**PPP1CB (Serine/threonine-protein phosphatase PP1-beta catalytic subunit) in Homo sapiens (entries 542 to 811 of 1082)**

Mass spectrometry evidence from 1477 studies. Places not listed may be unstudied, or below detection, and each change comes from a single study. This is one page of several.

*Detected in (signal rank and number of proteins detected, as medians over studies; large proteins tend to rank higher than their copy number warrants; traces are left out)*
  RPMI-8226 cells — no. 1600 of 6200 (2 studies, 590 to 2600)
  LM3 cells — no. 1500 of 5300 (1 study)
  skin-derived mast cells — no. 1300 of 4100 (1 study)
  2-cell embryo — no. 1600 of 6100 (1 study)
  PNT1A cells — no. 1500 of 5300 (1 study)
  NUGC-4 cells — no. 980 of 2300 (1 study)
  SK-MEL-239 cells — no. 1400 of 4700 (1 study)
  amniotic fluid cells — no. 960 of 2200 (2 studies, 700 to 1200)
  HPDE cells — no. 1000 of 2500 (1 study)
  neuroblastoma cells — no. 1100 of 2700 (2 studies, 650 to 1500)
  umbilical cord blood — no. 960 of 2200 (1 study)
  lung airway cells — no. 790 of 1500 (1 study)
  CFPAC-1 cells — no. 960 of 2200 (2 studies, 910 to 1000)
  KARPAS-45 cells — no. 1200 of 3400 (1 study)
  HFFF-TERT fibroblasts (Homo sapiens with human cytomegalovirus) — no. 1600 of 5800 (1 study)
  esophagus — no. 1100 of 2800 (6 studies, 400 to 1500)
  ascending colon — no. 990 of 2300 (1 study)
  iPSC-derived podocytes — no. 1200 of 3400 (1 study)
  B cells — no. 1100 of 2900 (3 studies, 1100 to 3200)
  coronary artery smooth muscle cells — no. 1300 of 3600 (2 studies, 1000 to 1500)
  pheochromocytoma cells — no. 1300 of 3600 (1 study)
  SK-BR-3 cells — no. 1600 of 5600 (3 studies, 300 to 2900)
  CD34+ bone marrow cells — no. 1400 of 4100 (1 study)
  gastric tumor stroma — no. 830 of 1500 (1 study)
  brain microvascular endothelial cells — no. 1500 of 4900 (5 studies, 1200 to 1900)
  MOLT-16 cells — no. 1200 of 3400 (1 study)
  C-28/I2 cells — no. 1300 of 3800 (1 study)
  KURAMOCHI cells — no. 1500 of 5100 (1 study)
  AML cells — no. 1600 of 5800 (4 studies, 580 to 2600)
  MKN cells — no. 1000 of 2200 (1 study)
  MDA-MB-468 cells — no. 1600 of 5600 (5 studies, 340 to 2900)
  PANC-1 and stellate cell co-culture — no. 960 of 2000 (1 study)
  22Rv1 cells — no. 1500 of 5100 (9 studies, middle half 930 to 1800)
  cortical organoids — no. 1400 of 4100 (4 studies, 650 to 2800)
  OCI-AML2 cells — no. 1500 of 5200 (2 studies, 1000 to 2100)
  CaOV3 cells — no. 1500 of 5000 (1 study)
  intrahepatic cholangiocarcinoma cell lines — no. 1100 of 2700 (1 study)
  pancreatic tumor stroma — no. 940 of 1900 (1 study)
  endometrial stromal cells — no. 760 of 1300 (1 study)
  spleen — no. 1200 of 3200 (1 study)
  IGROV1 cells — no. 1600 of 5200 (1 study)
  perirhinal cortex — no. 1500 of 4900 (1 study)
  HPNE cells — no. 1500 of 4900 (1 study)
  MDA-MB-231 cells — no. 1400 of 4300 (36 studies, middle half 1000 to 2200)
  honeycomb cyst airway — no. 1300 of 3500 (1 study)
  exocrine pancreas — no. 1700 of 5800 (2 studies, 1600 to 1800)
  hCMEC/D3 cells — no. 1600 of 5500 (2 studies, 1400 to 1900)
  skeletal muscle myotubes — no. 1300 of 3400 (2 studies, 960 to 1600)
  dermal microvascular endothelial cells — no. 1800 of 6700 (2 studies, 1400 to 2200)
  Hs 578T cells — no. 1700 of 5600 (2 studies, 1500 to 1800)
  microglia — no. 1900 of 7200 (1 study)
  Caco-2 cells — no. 1500 of 4500 (7 studies, 240 to 3300)
  UPMD2 cells — no. 1300 of 3200 (1 study)
  T47D cells — no. 1600 of 4800 (7 studies, 1100 to 3600)
  thymus — no. 1200 of 3100 (1 study)
  peripheral blood leukemia cells — no. 1700 of 5600 (3 studies, 1200 to 1800)
  HSB-2 cells — no. 1300 of 3300 (1 study)
  NCI-H1975 cells — no. 1200 of 3000 (1 study)
  MOLM-13 cells — no. 1600 of 4800 (4 studies, 800 to 2200)
  Flp-In T-REx 293 cells — no. 2100 of 8300 (1 study)
  SKM-1 cells — no. 1800 of 6000 (1 study)
  NCI-H838 cells — no. 1300 of 3100 (1 study)
  RKO cells — no. 1700 of 5600 (8 studies, middle half 1400 to 2300)
  dermal lymphatic endothelial cells — no. 1600 of 4600 (1 study)
  occipital artery — no. 1500 of 4200 (1 study)
  adipose tissue mast cells — no. 1300 of 3000 (1 study)
  osteoblasts — no. 1900 of 7100 (1 study)
  renal proximal tubular epithelial cells — no. 2000 of 7500 (1 study)
  epithelial cells — no. 1200 of 2900 (1 study)
  kidney — no. 1400 of 3600 (6 studies, 330 to 1500)
  ileum — no. 1400 of 3500 (1 study)
  seminal vesicle — no. 1000 of 1800 (1 study)
  internal thoracic artery endothelial cells — no. 1300 of 3000 (1 study)
  temporal artery — no. 1500 of 4200 (1 study)
  neural stem cell spheroids — no. 1200 of 2600 (1 study)
  RS4;11 cells — no. 1800 of 5800 (1 study)
  UM-UC-3 cells — no. 1500 of 4100 (2 studies, 1100 to 1900)
  urothelial cells — no. 2000 of 7500 (1 study)
  SK-N-BE(2)-C cells — no. 1600 of 4700 (1 study)
  mobilized peripheral blood CD34+ cells — no. 2100 of 8300 (1 study)
  SIG-M5 cells — no. 1800 of 5800 (1 study)
  A549 cells (Homo sapiens with Severe acute respiratory syndrome coronavirus 2) — no. 1500 of 4100 (4 studies, 1000 to 3000)
  Calu-3 cells — no. 2000 of 7400 (2 studies, 770 to 3300)
  epithelium overlying fibroblastic foci — no. 1200 of 2500 (1 study)
  kidney tubules — no. 1700 of 5000 (1 study)
  thrombus — no. 1000 of 1800 (2 studies, 830 to 1200)
  visceral adipose tissue — no. 1100 of 2300 (3 studies, 610 to 1100)
  THP-1 cells — no. 1600 of 4600 (18 studies, middle half 1100 to 2200)
  OMM2.3 cells — no. 1400 of 3300 (1 study)
  BT-549 cells — no. 1800 of 5900 (4 studies, 1200 to 4600)
  CD3+ T cells — no. 1300 of 3100 (1 study)
  HFFF-TERT fibroblasts — no. 2000 of 6900 (2 studies, 1500 to 2500)
  JJN-3 cells — no. 2200 of 8400 (1 study)
  blood platelets — no. 1200 of 2600 (4 studies, 540 to 2400)
  iPSC-derived dopaminergic neurons — no. 2300 of 8800 (1 study)
  renal proximal tubular epithelial cells (Homo sapiens with BK polyomavirus) — no. 2100 of 7500 (1 study)
  ML-2 cells — no. 1800 of 5800 (1 study)
  hepatic progenitor cells — no. 1400 of 3400 (1 study)
  differentiated neural progenitor cells — no. 1900 of 5900 (1 study)
  mitral valve — no. 1100 of 1900 (2 studies, 350 to 1800)
  conventional CD4+ T cells — no. 1300 of 3000 (1 study)
  liver — no. 1700 of 4700 (19 studies, middle half 1400 to 2100)
  MKN45 cells — no. 1200 of 2400 (1 study)
  dermis — no. 1200 of 2500 (2 studies, 1100 to 1300)
  PL45 cells — no. 1200 of 2500 (1 study)
  Hs 766T cells — no. 1200 of 2400 (2 studies, 1100 to 1300)
  Calu-3 cells (Homo sapiens with Severe acute respiratory syndrome coronavirus 2) — no. 2100 of 7400 (4 studies, 780 to 3400)
  urothelial cells (Homo sapiens with BK polyomavirus) — no. 2100 of 7500 (1 study)
  HFFF-TERT fibroblasts (Homo sapiens with Vaccinia virus) — no. 2100 of 6900 (2 studies, 1700 to 2400)
  Capan-2 cells — no. 1500 of 3600 (2 studies, 1100 to 1800)
  JSQ-3 cells — no. 1400 of 3300 (1 study)
  kidney cortex — no. 1400 of 3100 (3 studies, 490 to 2500)
  143B cells — no. 1700 of 4500 (1 study)
  A673 cells — no. 1900 of 5900 (2 studies, 1400 to 2400)
  451Lu cells — no. 1600 of 4000 (1 study)
  bone marrow mesenchymal stem cells — no. 1900 of 5500 (2 studies, 1300 to 2400)
  HepAD38 cells — no. 1700 of 4400 (1 study)
  fibroblastic foci — no. 1300 of 2700 (1 study)
  osteosarcoma cells — no. 2100 of 7100 (1 study)
  MDA-MB-436 cells — no. 1000 of 1600 (1 study)
  skin mast cells — no. 1400 of 2900 (1 study)
  monocytes (Homo sapiens with Zika virus) — no. 1400 of 2800 (1 study)
  VM-Cub-1 cells — no. 1200 of 2400 (1 study)
  subcutaneous adipose tissue — no. 1200 of 2200 (3 studies, 690 to 1900)
  retinal pigment epithelium — no. 2100 of 7100 (1 study)
  Huh-7 Lunet cells — no. 1300 of 2700 (1 study)
  CHLA-266 cells — no. 1300 of 2700 (1 study)
  PLB-985 cells — no. 2000 of 5900 (1 study)
  THP-1 macrophages — no. 1800 of 4900 (7 studies, 990 to 4000)
  sonicate fluid — no. 1300 of 2700 (1 study)
  MM6 cells — no. 2000 of 5900 (1 study)
  HGEK-16 gingival keratinocytes (Homo sapiens with Aggregatibacter actinomycetemcomitans) — no. 1500 of 3300 (1 study)
  skull — no. 1800 of 5100 (1 study)
  HGEK-16 gingival keratinocytes (Homo sapiens with Aggregatibacter aphrophilus) — no. 1500 of 3300 (1 study)
  stem cell-derived islets — no. 1800 of 4700 (1 study)
  intracellular in epithelial cells (Pseudomonas aeruginosa with Homo sapiens) — no. 1700 of 4200 (1 study)
  ovarian carcinoma — no. 1700 of 4400 (1 study)
  vertebra — no. 2000 of 5700 (1 study)
  ReN-derived astrocytes — no. 1300 of 2300 (1 study)
  epidermis — no. 1200 of 2200 (2 studies, 820 to 1600)
  EOL-1 cells — no. 2000 of 5900 (1 study)
  A1847 cells — no. 1700 of 4400 (1 study)
  H1688 cells — no. 1200 of 2200 (1 study)
  HFFF2 cells — no. 2100 of 6700 (1 study)
  CD4+CCR6+ T cells — no. 1900 of 5000 (1 study)
  BxPC-3 cells — no. 1500 of 3300 (3 studies, 970 to 1600)
  ME-1 cells — no. 2000 of 5800 (1 study)
  3D bone model — no. 1500 of 3300 (1 study)
  bone marrow reticulocytes — no. 1100 of 1700 (1 study)
  HGEK-16 gingival keratinocytes (Homo sapiens with Aggregatibacter aphrophilus with Aggregatibacter actinomycetemcomitans) — no. 1500 of 3300 (1 study)
  KG-1 cells — no. 2100 of 6000 (1 study)
  KM12 cells — no. 2000 of 5500 (2 studies)
  UPMM3 cells — no. 1500 of 3200 (1 study)
  leukemic stem/progenitor cells — no. 2400 of 7800 (1 study)
  endothelial cells — no. 1800 of 4300 (1 study)
  HLE-B3 cells — no. 1800 of 4600 (1 study)
  THP-1 cells (Homo sapiens with Semliki Forest virus) — no. 1900 of 4900 (1 study)
  HPAC cells — no. 1700 of 4100 (2 studies, 1100 to 2300)
  BT12 cells — no. 1300 of 2400 (1 study)
  kidney tubular epithelial cells — no. 2600 of 9200 (1 study)
  EA.hy926 cells — no. 2400 of 7900 (2 studies, 1100 to 3700)
  UPMM2 cells — no. 1500 of 3000 (1 study)
  regulatory T cells — no. 1500 of 3100 (1 study)
  cartilage chondrocytes — no. 1500 of 3100 (1 study)
  hESC-derived organoids — no. 2300 of 7200 (1 study)
  monocytes — no. 1500 of 2900 (4 studies, 1100 to 2300)
  CHME3 cells — no. 1700 of 3800 (1 study)
  NB1 cells — no. 2500 of 8300 (2 studies, 1300 to 3800)
  H1944 cells — no. 1400 of 2700 (1 study)
  pericytes — no. 2200 of 6500 (1 study)
  tumor — no. 2200 of 6200 (1 study)
  hepatocyte spheroids — no. 1600 of 3100 (2 studies, 1300 to 1800)
  pancreatic cancer cells — no. 2200 of 6300 (3 studies, 490 to 2600)
  H1975 cells — no. 1500 of 3000 (1 study)
  decidua — no. 1200 of 1900 (1 study)
  Kasumi-1 cells — no. 1900 of 4500 (3 studies, 1600 to 1900)
  D283 Med cells — no. 2800 of 9600 (1 study)
  HGEK-16 gingival keratinocytes — no. 1600 of 3100 (1 study)
  kidney tubulointerstitium — no. 2400 of 6800 (1 study)
  pancreatic cancer cell lines — no. 1700 of 3500 (1 study)
  AC16 cells (Homo sapiens with Severe acute respiratory syndrome coronavirus 2) — no. 1900 of 4400 (1 study)
  Mono-Mac-6 cells — no. 2200 of 6000 (1 study)
  bile duct — no. 2000 of 4600 (1 study)
  giant cell tumor of bone cells — no. 2400 of 7000 (1 study)
  PEO1 cells — no. 2300 of 6300 (1 study)
  MD55A3 cells — no. 2500 of 7700 (1 study)
  SD-1 cells — no. 2200 of 5700 (1 study)
  UT-7 cells — no. 2200 of 5900 (1 study)
  RERF-LC-KJ cells — no. 1700 of 3300 (1 study)
  left atrial appendage — no. 1400 of 2200 (1 study)
  SF188 cells — no. 1500 of 2800 (1 study)
  HEL92.1.7 cells — no. 2300 of 5800 (1 study)
  NB4 cells — no. 2100 of 4900 (2 studies, 1800 to 2300)
  SUIT-2 cells — no. 1400 of 2100 (1 study)
  craniopharyngioma — no. 1800 of 3600 (1 study)
  SW480 and SW620 cells — no. 1800 of 3700 (1 study)
  urine — no. 1400 of 2300 (1 study)
  blastocyst — no. 2300 of 5800 (1 study)
  hepatocytes — no. 2000 of 4300 (6 studies, 1600 to 2100)
  OKF6/TERT1 cells — no. 2000 of 4100 (1 study)
  ES-2 cells — no. 2100 of 4800 (1 study)
  LS1034 cells — no. 2700 of 7900 (1 study)
  HCCLM3 cells — no. 2300 of 5800 (1 study)
  astrocytes (Homo sapiens with Severe acute respiratory syndrome coronavirus 2) — no. 2300 of 5600 (1 study)
  SW1990 cells — no. 2600 of 7000 (1 study)
  Burkitt lymphoma tumor — no. 2200 of 4900 (1 study)
  luminal progenitor cells — no. 2400 of 5800 (1 study)
  PL-21 cells — no. 2400 of 5700 (1 study)
  astrocytes (Homo sapiens with Human immunodeficiency virus 1 with Severe acute respiratory syndrome coronavirus 2) — no. 2300 of 5600 (1 study)
  valve interstitial cells — no. 2700 of 7600 (1 study)
  C1R cells — no. 1500 of 2200 (1 study)
  pelvis — no. 2300 of 5400 (1 study)
  mesangial cells — no. 2600 of 6800 (1 study)
  pelvis bone marrow — no. 2400 of 5500 (1 study)
  OCI-AML3 cells — no. 2100 of 4300 (3 studies, 1300 to 2300)
  KMS-34 cells — no. 2200 of 4700 (1 study)
  olfactory neuroepithelial cells — no. 1800 of 2900 (1 study)
  myospheres — no. 1600 of 2500 (1 study)
  BT-20 cells — no. 2500 of 6000 (2 studies, 1800 to 3200)
  testis — no. 2500 of 5700 (1 study)
  pericytes (Homo sapiens with Human immunodeficiency virus 1 with Severe acute respiratory syndrome coronavirus 2) — no. 2600 of 6500 (1 study)
  lymphoblastoid cells — no. 2000 of 3600 (2 studies, 1800 to 2200)
  HEL cells — no. 2400 of 5500 (1 study)
  cervical squamous cell carcinoma cells — no. 2600 of 6300 (1 study)
  ABC-1 cells — no. 1900 of 3300 (1 study)
  germinal vesicle oocytes — no. 2600 of 6000 (1 study)
  esophageal epithelium — no. 1700 of 2500 (1 study)
  KM12L4a cells — no. 2500 of 5600 (1 study)
  THP-1 cells (Homo sapiens with Mycobacterium marinum) — no. 1900 of 3100 (1 study)
  Caco-2 cells (Homo sapiens with Severe acute respiratory syndrome coronavirus 2) — no. 2400 of 5100 (4 studies, 1700 to 3200)
  HFFF2 cells (Homo sapiens with Human betaherpesvirus 5) — no. 2800 of 6800 (1 study)
  lung microvascular endothelial cells — no. 2300 of 4600 (1 study)
  SNU-C5 cells (Homo sapiens with Escherichia coli) — no. 3300 of 9100 (1 study)
  SET-2 cells — no. 2600 of 5900 (1 study)
  KG-1a cells — no. 2700 of 6000 (1 study)
  exocrine pancreas parenchyma — no. 1700 of 2500 (1 study)
  pericytes (Homo sapiens with Severe acute respiratory syndrome coronavirus 2) — no. 2800 of 6500 (1 study)
  OCI-AML5 cells — no. 2700 of 5900 (1 study)
  Expi293F cells — no. 2000 of 3400 (1 study)
  iPSC-derived neural cells — no. 3200 of 8300 (1 study)
  fibroblasts (Homo sapiens with Murine respirovirus) — no. 3000 of 7300 (1 study)
  HCC1937 cells — no. 2200 of 4100 (1 study)
  RD cells (Homo sapiens with Enterovirus A71) — no. 1800 of 2600 (1 study)
  SeAx cells — no. 2100 of 3500 (1 study)
  SNU-C5 cells — no. 3200 of 8000 (1 study)
  MOLT-4 cells — no. 2700 of 5600 (2 studies, 2600 to 2700)
  293T cells — no. 2700 of 5400 (2 studies, 1100 to 4200)
  HFFF-TERT fibroblasts (Homo sapiens with Human betaherpesvirus 5) — no. 3000 of 7000 (2 studies, 1900 to 4100)
  low-grade serous ovarian carcinoma cell lines — no. 2700 of 5500 (1 study)
  hepatocyte-like cells — no. 2100 of 3300 (1 study)
  MCF7 and T47D cells — no. 3100 of 7400 (1 study)
  ovarian clear cell carcinoma cells — no. 2900 of 6100 (1 study)
  LM2 cells — no. 3200 of 7400 (1 study)
  bone marrow plasma cells — no. 2600 of 4900 (2 studies, 1900 to 3300)
  HaCaT cells (Homo sapiens with Human alphaherpesvirus 1) — no. 2800 of 5800 (1 study)
  LNCaP AI cells — no. 3100 of 6700 (1 study)
  cancer cell lines — no. 3200 of 6900 (2 studies, 2300 to 4000)
  SNU-423 cells — no. 3100 of 6600 (1 study)
  U1 cells (Homo sapiens with Human immunodeficiency virus 1) — no. 3100 of 6400 (1 study)
  urothelial tumor cells — no. 2400 of 3700 (1 study)
  U937 cells — no. 3000 of 5800 (5 studies, 1700 to 4500)
  TEX cells — no. 3200 of 6800 (1 study)
  Ewing sarcoma xenograft tumors (Homo sapiens with Mus musculus) — no. 2900 of 5600 (1 study)
  SiHa cells (Homo sapiens with Human papillomavirus type 16) — no. 2500 of 3900 (1 study)
  peripheral blood mononuclear cells — no. 3100 of 5900 (5 studies, 560 to 3300)
  proximal tubular epithelial cells — no. 3200 of 6400 (1 study)
  GP2d cells — no. 3300 of 6700 (1 study)
  tumor pericytes — no. 3100 of 5600 (1 study)
  OCI-Ly1 cells — no. 3700 of 7900 (1 study)
  stem cell-derived cerebral organoids — no. 3100 of 5600 (1 study)